# MVD – Diphosphomevalonate decarboxylase in Macaca fascicularis

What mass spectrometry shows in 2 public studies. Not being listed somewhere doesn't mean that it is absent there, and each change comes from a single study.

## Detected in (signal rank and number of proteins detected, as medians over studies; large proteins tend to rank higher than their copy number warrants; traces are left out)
spinal cord [rank 1800 of 5200 (1 study)]
cerebral cortex [rank 2900 of 5300 (1 study)]

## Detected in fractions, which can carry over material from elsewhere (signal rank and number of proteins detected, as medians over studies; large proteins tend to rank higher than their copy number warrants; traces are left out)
cerebral cortex, synaptosomes [rank 2000 of 7900 (1 study)]